**Cytochrome c peroxidase, mitochondrial (CCP1), Saccharomyces cerevisiae**

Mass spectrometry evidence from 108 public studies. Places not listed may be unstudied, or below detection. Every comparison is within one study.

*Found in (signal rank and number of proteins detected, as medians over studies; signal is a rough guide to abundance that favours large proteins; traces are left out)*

colonies — rank 200 of 2500 (1 study)
cultured cells — rank 660 of 2800 (89 studies, middle half 410 to 840)
meiotic cells — rank 940 of 2600 (1 study)
yeast bread (Triticum aestivum with Saccharomyces cerevisiae) — rank 800 of 1400 (1 study)

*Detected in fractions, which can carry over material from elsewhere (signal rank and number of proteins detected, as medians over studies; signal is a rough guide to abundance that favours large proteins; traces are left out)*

cultured cells, mitochondria — rank 170 of 2600 (7 studies, 65 to 460)
cultured cells, vacuoles — rank 270 of 2100 (1 study)
cultured cells, 3,000 g pellet — rank 390 of 3900 (1 study)
cultured cells, 1,000 g pellet — rank 440 of 3900 (1 study)
cultured cells, soluble fraction — rank 420 of 2700 (3 studies, 290 to 600)
cultured cells, nucleus — rank 800 of 3400 (1 study)
cultured cells, 6,000 g pellet — rank 1200 of 4000 (1 study)

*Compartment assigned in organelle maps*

mitochondrion — yeast cells

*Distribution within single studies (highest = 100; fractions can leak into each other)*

fractions of cultured cells: whole 100, ER membranes, Rtn1 immunoisolation 61, carbonate-washed membranes 29, crude membranes 24
fractions of cultured cells: 30 kDa filter retentate 100, 50 kDa filter retentate 80, 100 kDa filter retentate 38
fractions of cultured cells: 3,000 g pellet 100, 1,000 g pellet 77, 6,000 g pellet 21, cytosol 7, down to 24,000 g pellet 1

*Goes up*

wild-type Saccharomyces cerevisiae cells grown in SCD medium | tunicamycin (4 h) vs untreated | 2.9× (n=4)
wild-type Saccharomyces cerevisiae cells grown in SCD medium | tunicamycin (4 h) vs untreated, in rpn4 deletion cells | 2× (n=4)
Saccharomyces cerevisiae chemostat cultures at dilution rate 0.2 per hour | nitrogen limitation (C/N 50) vs carbon limitation | 1.4× (n=2)
Saccharomyces cerevisiae wild-type BY4742 cells grown in SCD medium | H2O2 (0.4 mM, 1 h) vs unstressed, wild-type strain | 3× (n=4)
Saccharomyces cerevisiae homogenic eIF4G1-only strain cells grown in SCD medium | H2O2 (0.4 mM, 1 h) vs unstressed, eIF4G1-only strain | 3× (n=4)
Saccharomyces cerevisiae homogenic eIF4G2-only strain cells grown in SCD medium | H2O2 (0.4 mM, 1 h) vs unstressed, eIF4G2-only strain | 2.8× (n=3)
Saccharomyces cerevisiae BY4741 cells grown in YPD | 41°C for 4 h vs 25°C, in wild-type | 1.5× (n=3)
Saccharomyces cerevisiae BY4741 cells grown in YPD | tif51A-3 eIF5A mutant vs wild-type, both at 25°C | 1.9× (n=3)
clarified lysate of Saccharomyces cerevisiae BY4742 cells from log-phase culture | desiccated and rehydrated soluble fraction vs total lysate | 1.8× (n=3)
whole-cell homogenate of Saccharomyces cerevisiae (strain SSY122) cells grown in SCD medium | 2 ug/ml tunicamycin (3 h) vs untreated | 2.1× (n=3)
Saccharomyces cerevisiae cells | ethanol vs glucose as carbon source, wild type | 1.9× (n=4)
haploid Saccharomyces cerevisiae cells grown in SCD medium | prior heat shock vs no heat shock, 1 h glucose starvation | 2.1× (n=4)
haploid Saccharomyces cerevisiae cells grown in SCD medium | prior heat shock vs no heat shock, 20 h glucose starvation | 2.4× (n=4)

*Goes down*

Saccharomyces cerevisiae cells grown in synthetic complete glucose medium | ups1Δ vs wild type | 3.9× (n=4)
Saccharomyces cerevisiae cells | Hsf1 depletion with Msn2/Msn4 deletion vs wild type, at 37 °C for 60 min | 1.7× (n=3)
Saccharomyces cerevisiae anchor-away strain cells | Hsf1 depletion with Msn2/Msn4 deletion vs control strain, at 37 °C for 30 min | 2× (n=3)

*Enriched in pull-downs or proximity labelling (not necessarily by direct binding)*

anti-HA pull-downs from Saccharomyces cerevisiae cell lysates | HA-PUB1 mutant N pull-down vs background control pull-down | 4.2× (n=5)
anti-ALFA pull-downs from isolated mitochondria of Saccharomyces cerevisiae W303 strains | Phb1-ALFA pull-down vs untagged wild type, both treated with DSG | 6.1× (n=5)
streptavidin pull-downs from Saccharomyces cerevisiae cells overexpressing Pex3 under the TEF1 promoter, grown in YPAD with biotin | Pex3-TurboID pull-down vs control without TurboID, both with 100 µM biotin for 3 h | quantified only in Pex3-TurboID (n=3)

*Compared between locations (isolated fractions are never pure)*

Saccharomyces cerevisiae cells expressing Elo3 bait grown in SCD complete medium | Elo3-isolated ER membranes vs whole cell lysate | 2× lower (n=3)

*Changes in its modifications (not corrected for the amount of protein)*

S76 phosphorylation (P00431): Saccharomyces cerevisiae wild-type cells grown in synthetic dextrose complete medium | nitrogen starvation vs exponential growth, wild type | 8× lower (n=6)